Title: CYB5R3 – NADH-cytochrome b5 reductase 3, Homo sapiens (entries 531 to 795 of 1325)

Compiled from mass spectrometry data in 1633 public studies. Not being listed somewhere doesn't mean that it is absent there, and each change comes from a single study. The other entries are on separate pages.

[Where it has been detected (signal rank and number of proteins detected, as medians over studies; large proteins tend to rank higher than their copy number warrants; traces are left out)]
- seminal vesicle; no. 430 of 1800 (1 study)
- skeletal muscle organoids; no. 300 of 920 (1 study)
- HFFF-TERT fibroblasts (Homo sapiens with Human betaherpesvirus 5); no. 850 of 7000 (2 studies, 540 to 1200)
- NCI-H660 cells; no. 990 of 9500 (1 study)
- pancreatic ductal adenocarcinoma xenograft (Homo sapiens with Mus musculus); no. 540 of 2800 (1 study)
- LP-1 cells; no. 930 of 8100 (1 study)
- iPS cells; no. 600 of 3400 (5 studies, 510 to 660)
- iPSC-derived astrocytes (Homo sapiens with JC polyomavirus); no. 900 of 7600 (1 study)
- B cells; no. 510 of 2400 (2 studies, 320 to 700)
- kidney tubules; no. 730 of 5000 (1 study)
- temporal lobe; no. 640 of 3800 (1 study)
- frontal lobe; no. 560 of 3000 (1 study)
- PLB-985 cells; no. 800 of 5900 (1 study)
- stratum corneum; no. 620 of 3500 (1 study)
- intrahepatic cholangiocarcinoma cell lines; no. 540 of 2700 (1 study)
- honeycomb cyst airway; no. 620 of 3500 (1 study)
- BE(2)-C cells; no. 780 of 5400 (2 studies, 500 to 1100)
- BLM cells; no. 930 of 7700 (1 study)
- perirhinal cortex; no. 740 of 4900 (1 study)
- SEM cells; no. 960 of 8100 (1 study)
- BEAS-2B cells; no. 540 of 2500 (3 studies, 390 to 740)
- red blood cells; no. 250 of 550 (7 studies, 150 to 400)
- H4 neuroglioma cells; no. 630 of 3500 (1 study)
- BT40 cells; no. 730 of 4600 (1 study)
- OPM-2 cells; no. 970 of 8100 (1 study)
- MelJuSo cells; no. 760 of 5000 (2 studies, 520 to 1000)
- triple-negative breast cancer cells; no. 510 of 2300 (1 study)
- NCI-H1650 cells; no. 620 of 3300 (1 study)
- small airway; no. 550 of 2600 (1 study)
- metastatic tumor; no. 490 of 2100 (1 study)
- neural progenitor cells; no. 870 of 6500 (4 studies, 450 to 1200)
- endometrial organoids; no. 350 of 1100 (1 study)
- Caki-1 cells; no. 510 of 2200 (3 studies, 360 to 980)
- SIG-M5 cells; no. 830 of 5800 (1 study)
- BT12 cells; no. 530 of 2400 (1 study)
- tonsil; no. 660 of 3600 (2 studies, 270 to 1000)
- H1688 cells; no. 510 of 2200 (1 study)
- medulla oblongata; no. 600 of 2900 (1 study)
- memory T cells; no. 820 of 5500 (1 study)
- peripheral nerve; no. 240 of 450 (1 study)
- SK-N-SH cells (Homo sapiens with West Nile virus); no. 630 of 3200 (1 study)
- OE19 cells; no. 630 of 3200 (1 study)
- HaCaT cells; no. 700 of 3900 (7 studies, 280 to 3500)
- left atrial appendage; no. 520 of 2200 (1 study)
- white matter; no. 500 of 2000 (6 studies, 380 to 650)
- RPE1 cells; no. 620 of 3000 (5 studies, 310 to 770)
- CD34+ hematopoietic stem/progenitor cells; no. 940 of 7000 (1 study)
- embryonic stem cells; no. 950 of 7100 (6 studies, 480 to 2300)
- alveoli; no. 420 of 1400 (1 study)
- Jurkat cells; no. 890 of 6200 (17 studies, middle half 710 to 1200)
- neuroepithelial stem cells; no. 640 of 3200 (1 study)
- A549-hACE2 cells; no. 930 of 6700 (1 study)
- T47D cells; no. 740 of 4300 (8 studies, middle half 440 to 1500)
- MDA-MB-468 cells; no. 850 of 5600 (5 studies, 670 to 1600)
- SK-N-SH cells; no. 660 of 3300 (1 study)
- HCCLM3 cells; no. 870 of 5800 (1 study)
- colon goblet cells; no. 940 of 6800 (1 study)
- trophectoderm-like cells; no. 1100 of 8600 (1 study)
- air-liquid interface bronchial epithelial cultures (Homo sapiens with Rhinovirus C); no. 500 of 1900 (1 study)
- OCI-AML5 cells; no. 880 of 5900 (1 study)
- frontal cortex; no. 680 of 3500 (6 studies, 400 to 1500)
- HBEC3-KT cells; no. 790 of 4600 (1 study)
- UMRC-2 cells; no. 570 of 2400 (1 study)
- HBLAK cells; no. 570 of 2400 (1 study)
- SW480 cells; no. 940 of 6500 (9 studies, middle half 860 to 1300)
- A549 cells (Homo sapiens with Influenza B virus); no. 850 of 5300 (1 study)
- A549-hACE2 cells (Homo sapiens with Severe acute respiratory syndrome coronavirus 2); no. 950 of 6700 (1 study)
- HFFF2 cells; no. 950 of 6700 (1 study)
- Caki-2 cells; no. 670 of 3300 (1 study)
- occipital cortex; no. 720 of 3800 (1 study)
- VCaP cells; no. 930 of 6300 (2 studies, 840 to 1000)
- A549-ACE2 cells (Homo sapiens with Severe acute respiratory syndrome-related coronavirus); no. 890 of 5700 (1 study)
- Flp-In 293 cells; no. 1000 of 7700 (1 study)
- sural nerve; no. 360 of 920 (1 study)
- induced pluripotent stem cells; no. 980 of 7000 (20 studies, middle half 700 to 1400)
- oral squamous cell carcinoma tissue; no. 480 of 1700 (1 study)
- ChiPS4 cells; no. 730 of 3900 (1 study)
- AsPC-1 cells; no. 750 of 4000 (3 studies, 490 to 970)
- H226 cells; no. 660 of 3100 (1 study)
- metastatic pancreatic ductal adenocarcinoma tumor; no. 990 of 7000 (1 study)
- vertebral bone marrow; no. 330 of 760 (1 study)
- HCT-15 cells; no. 910 of 5900 (2 studies, 480 to 1300)
- EOL-1 cells; no. 910 of 5900 (1 study)
- Huh1 cells; no. 910 of 5900 (2 studies, 740 to 1100)
- A549 cells (Homo sapiens with Human adenovirus C serotype 5); no. 890 of 5600 (1 study)
- nasal epithelium ALI culture (Homo sapiens with Severe acute respiratory syndrome coronavirus 2); no. 780 of 4300 (1 study)
- GP2d cells; no. 940 of 6200 (1 study)
- neuroblastoma cells; no. 620 of 2700 (2 studies, 350 to 890)
- prefrontal cortex; no. 480 of 1600 (3 studies, 430 to 1100)
- nasal epithelium ALI culture; no. 790 of 4300 (1 study)
- Panc-1 cells; no. 930 of 5900 (6 studies, 230 to 1500)
- esophagus; no. 700 of 3400 (5 studies, 96 to 1100)
- CD4+ T cells; no. 870 of 5200 (4 studies, 410 to 1300)
- AC16 cells (Homo sapiens with Severe acute respiratory syndrome coronavirus 2); no. 800 of 4400 (1 study)
- fibroblasts (Homo sapiens with human cytomegalovirus); no. 980 of 6600 (1 study)
- HFFF-TERT fibroblasts; no. 1000 of 6900 (2 studies, 710 to 1300)
- iPSC-derived retinal pigment epithelium; no. 1100 of 7600 (1 study)
- DLD-1 cells; no. 750 of 3800 (9 studies, middle half 720 to 880)
- mammary xenograft tumor (Homo sapiens with Mus musculus); no. 1100 of 8100 (1 study)
- lung fibroblasts on scaffold; no. 240 of 390 (1 study)
- A549-ACE2 cells (Homo sapiens with Severe acute respiratory syndrome coronavirus 2); no. 920 of 5700 (3 studies, 830 to 2700)
- epidermis of skin equivalent; no. 740 of 3700 (1 study)
- MDA-MB-231 cells; no. 790 of 4200 (37 studies, middle half 480 to 1000)
- HGEK-16 gingival keratinocytes (Homo sapiens with Aggregatibacter aphrophilus); no. 710 of 3300 (1 study)
- naive T cells; no. 910 of 5400 (1 study)
- spinal cord; no. 360 of 820 (1 study)
- 143B cells; no. 840 of 4500 (1 study)
- duodenum; no. 460 of 1300 (2 studies, 350 to 560)
- naive B cells; no. 720 of 3300 (2 studies, 620 to 810)
- WPMY-1 cells; no. 690 of 3100 (1 study)
- HFFF-TERT fibroblasts (Homo sapiens with Vaccinia virus); no. 1000 of 6900 (2 studies, 770 to 1300)
- MO3.13 cells; no. 560 of 2000 (3 studies, 360 to 980)
- SK-N-SH cells (Homo sapiens with Japanese encephalitis virus); no. 710 of 3200 (1 study)
- MDA-MB-435 cells; no. 570 of 2000 (1 study)
- leukocytes; no. 370 of 880 (1 study)
- neutrophils; no. 700 of 3100 (4 studies, 320 to 760)
- SKM-1 cells; no. 980 of 6000 (1 study)
- pleura; no. 940 of 5500 (1 study)
- iPSC-derived macrophages; no. 850 of 4500 (4 studies, 440 to 1700)
- UT-7 cells; no. 970 of 5900 (1 study)
- A549-ACE2 cells; no. 950 of 5700 (3 studies, 810 to 2700)
- breast lobules; no. 380 of 900 (1 study)
- HCC38 cells; no. 400 of 960 (1 study)
- H1975 cells; no. 700 of 3000 (1 study)
- A549 cells; no. 1000 of 6200 (27 studies, middle half 760 to 1400)
- RT-112 cells; no. 650 of 2600 (1 study)
- MEL202 R625G-DEG cells; no. 1100 of 7900 (1 study)
- LNCaP-abl cells; no. 560 of 1900 (1 study)
- breast cell lines; no. 620 of 2300 (1 study)
- low-grade serous ovarian carcinoma cell lines; no. 950 of 5500 (1 study)
- HSC-6 cells; no. 730 of 3200 (1 study)
- parietal cortex; no. 780 of 3700 (1 study)
- cervical squamous cell carcinoma cells; no. 1000 of 6300 (1 study)
- A549 cells (Homo sapiens with Influenza A virus); no. 1100 of 7100 (4 studies, 820 to 1400)
- CD8+ T cell clones; no. 690 of 2800 (1 study)
- K562 cells; no. 1000 of 6000 (22 studies, middle half 830 to 1800)
- iPSC-derived midbrain progenitor cells; no. 1100 of 6700 (1 study)
- embryo; no. 450 of 1200 (1 study)
- PSN1 cells; no. 1200 of 8900 (1 study)
- HAP1 cells; no. 1100 of 7000 (12 studies, middle half 890 to 1300)
- SUP-T1 cells; no. 680 of 2700 (2 studies, 500 to 870)
- RKO cells; no. 960 of 5200 (9 studies, middle half 700 to 1100)
- chorionic villi; no. 450 of 1100 (2 studies, 360 to 540)
- MUTZ-3 cells; no. 860 of 4200 (1 study)
- placenta; no. 530 of 1600 (3 studies, 460 to 1100)
- KARPAS-45 cells; no. 770 of 3400 (1 study)
- SQ20B cells; no. 760 of 3200 (1 study)
- T-ALL cells; no. 930 of 4800 (2 studies, 590 to 1300)
- activated CD4+ T cells; no. 800 of 3400 (1 study)
- midbrain organoids; no. 900 of 4400 (2 studies, 740 to 1100)
- RPMI-8226 cells; no. 950 of 4900 (3 studies, 370 to 1600)
- Huh-7 Lunet cells; no. 710 of 2700 (1 study)
- CD4+CCR6+ T cells; no. 960 of 5000 (1 study)
- Ramos cells; no. 920 of 4500 (5 studies, 470 to 1300)
- NIH:OVCAR-3 cells; no. 960 of 4900 (1 study)
- iPSC-derived neuronal cells; no. 1200 of 7600 (1 study)
- regulatory T cells; no. 770 of 3100 (1 study)
- SW1710 cells; no. 700 of 2500 (1 study)
- amygdala; no. 580 of 1700 (1 study)
- IMR-32 cells; no. 780 of 3200 (1 study)
- pancreatic cancer cells; no. 1100 of 6300 (3 studies, 400 to 1200)
- HGEK-16 gingival keratinocytes (Homo sapiens with Aggregatibacter actinomycetemcomitans); no. 810 of 3300 (1 study)
- MDA-MB-231-LM2 cells; no. 1000 of 5600 (1 study)
- PC-3 and PC-3M cells; no. 720 of 2600 (1 study)
- naive pluripotent stem cells; no. 920 of 4300 (1 study)
- uterosacral ligament; no. 420 of 870 (1 study)
- cerebellar cortex; no. 480 of 1100 (2 studies, 460 to 500)
- MIA PaCa-2 cells; no. 1000 of 5200 (11 studies, middle half 810 to 1200)
- HGEK-16 gingival keratinocytes; no. 790 of 3100 (1 study)
- HGEK-16 gingival keratinocytes (Homo sapiens with Aggregatibacter aphrophilus with Aggregatibacter actinomycetemcomitans); no. 820 of 3300 (1 study)
- PL-21 cells; no. 1100 of 5700 (1 study)
- SNU-423 cells; no. 1200 of 6600 (1 study)
- HFFF2 cells (Homo sapiens with Human betaherpesvirus 5); no. 1200 of 6800 (1 study)
- C-28/I2 cells; no. 880 of 3800 (1 study)
- outer annulus fibrosus; no. 560 of 1500 (1 study)
- LNCaP cells; no. 1000 of 5000 (8 studies, middle half 960 to 1100)
- gingiva; no. 540 of 1400 (1 study)
- differentiated neural progenitor cells; no. 1100 of 5900 (1 study)
- BPH1 cells; no. 580 of 1600 (1 study)
- NCI-H292 cells; no. 660 of 2000 (1 study)
- Capan-2 cells; no. 880 of 3700 (2 studies, 450 to 1300)
- NBL-S cells; no. 910 of 3900 (1 study)
- menstrual blood-derived mesenchymal stem cells; no. 520 of 1300 (1 study)
- HK-2 cells (Homo sapiens with Severe acute respiratory syndrome coronavirus 2); no. 970 of 4300 (1 study)
- NCI-H23 cells; no. 1100 of 6100 (2 studies, 770 to 1500)
- T2 cells; no. 1000 of 4700 (1 study)
- monocyte-derived dendritic cells; no. 680 of 2100 (1 study)
- HPAC cells; no. 730 of 2400 (3 studies, 650 to 1200)
- bronchoalveolar lavage fluid; no. 840 of 3200 (2 studies, 770 to 920)
- MAST109 cells; no. 1400 of 8700 (1 study)
- lymphoblastoid cells; no. 900 of 3600 (2 studies, 800 to 990)
- BT-474 cells; no. 1100 of 5600 (3 studies, 320 to 2700)
- THP-1 macrophages (Homo sapiens with Vaccinia virus); no. 1300 of 7200 (1 study)
- SW620 cells; no. 1100 of 5000 (6 studies, 550 to 2500)
- RC-K8 cells; no. 1300 of 7800 (1 study)
- spleen; no. 860 of 3200 (1 study)
- lung airway cells; no. 580 of 1500 (1 study)
- CD8+ T cells; no. 740 of 2400 (4 studies, 620 to 1100)
- GSC456 glioblastoma stem cells; no. 1300 of 7000 (1 study)
- monocytes; no. 820 of 2900 (4 studies, 310 to 980)
- prostate cancer cells; no. 1000 of 4500 (4 studies, 850 to 1300)
- RPTEC/TERT1 cells; no. 890 of 3300 (2 studies, 850 to 920)
- ileal surface epithelium; no. 500 of 1100 (1 study)
- NCI-H1568 cells; no. 1300 of 7200 (1 study)
- brainstem organoids; no. 850 of 3000 (1 study)
- 786-O cells; no. 670 of 1900 (2 studies, 660 to 690)
- low-density neutrophils; no. 880 of 3200 (1 study)
- osteosarcoma cells; no. 1300 of 7100 (1 study)
- conventional CD4+ T cells; no. 850 of 3000 (1 study)
- MCF-7 cells; no. 1100 of 4600 (31 studies, middle half 840 to 1600)
- DKFZ-BT40 cells; no. 1200 of 5600 (1 study)
- CD3+ T cells; no. 870 of 3100 (1 study)
- SiHa cells (Homo sapiens with Human papillomavirus type 16); no. 980 of 3900 (1 study)
- Mono-Mac-6 cells; no. 1200 of 6000 (1 study)
- H460 cells; no. 1100 of 4800 (2 studies, 910 to 1300)
- dorsal subventricular zone; no. 440 of 770 (1 study)
- middle temporal gyrus; no. 900 of 3200 (1 study)
- VL-17A cells; no. 1200 of 6100 (1 study)
- transplanted colon organoids; no. 1100 of 4700 (1 study)
- Huh7 cells (Homo sapiens with Severe acute respiratory syndrome coronavirus 2); no. 1200 of 5900 (2 studies, 570 to 1900)
- HCA2 fibroblasts; no. 710 of 2000 (1 study)
- NUGC cells; no. 760 of 2200 (1 study)
- NT2-D1 cells; no. 1100 of 4800 (1 study)
- SH-SY5Y cells; no. 1300 of 7100 (15 studies, middle half 870 to 2000)
- DAOY cells; no. 1200 of 5900 (2 studies, 1200 to 1300)
- pancreatic duct-like organoids; no. 1200 of 5200 (2 studies, 620 to 1700)
- KCNR cells; no. 1500 of 8700 (1 study)
- cerebellar white matter; no. 480 of 890 (1 study)
- bone marrow-derived mesenchymal stromal cells; no. 410 of 650 (1 study)
- dental pulp; no. 480 of 870 (1 study)
- thymus; no. 900 of 3100 (1 study)
- T cells; no. 1000 of 3700 (7 studies, 500 to 1200)
- arterial media; no. 420 of 670 (1 study)
- iPSC-derived neural stem cells (Homo sapiens with Zika virus); no. 630 of 1500 (1 study)
- BT-549 cells; no. 1300 of 5900 (4 studies, 640 to 2500)
- Patu-T cells; no. 860 of 2800 (1 study)
- sensorimotor cortex; no. 930 of 3200 (1 study)
- OCI-AML2 cells; no. 1200 of 5200 (2 studies, 1000 to 1400)
- lymphoma cell lines; no. 1600 of 9100 (1 study)
- MKN cells; no. 790 of 2200 (1 study)
- MM.1S cells; no. 1300 of 5600 (8 studies, middle half 1000 to 1600)
- KMS-34 cells; no. 1100 of 4700 (1 study)
- PL45 cells; no. 840 of 2500 (1 study)
- HLE-B3 cells; no. 1100 of 4600 (1 study)
- LS174T cells; no. 1200 of 4700 (2 studies, 730 to 1600)
- reticulocytes; no. 580 of 1200 (1 study)
- Hs 766T cells; no. 830 of 2400 (2 studies, 470 to 1200)
- SW1463 cells; no. 1600 of 8600 (1 study)
- iPSC-derived cardiomyocyte differentiation culture; no. 1100 of 4400 (1 study)
- prostate tumor xenograft; no. 660 of 1500 (1 study)
- SD-1 cells; no. 1300 of 5700 (1 study)
- TIG-3 cells; no. 1400 of 6700 (1 study)
- imBMEP-A cells; no. 1000 of 3500 (1 study)
- UM-UC-3 cells; no. 1100 of 4100 (2 studies, 800 to 1500)
- C1R cells; no. 830 of 2200 (1 study)
- lymph node perfusate; no. 680 of 1500 (1 study)
- MM6 cells; no. 1400 of 5900 (1 study)
- D283 Med cells; no. 1700 of 9600 (1 study)
- ALL-SIL cells; no. 1000 of 3300 (1 study)
- Mast97 cells; no. 1700 of 8700 (1 study)
- bile; no. 810 of 2000 (2 studies, 760 to 860)
- PEER cells; no. 1000 of 3400 (1 study)
- distal colon; no. 710 of 1600 (1 study)
- WM-266-4 cells; no. 890 of 2500 (1 study)
- ACH-3P cells; no. 920 of 2600 (1 study)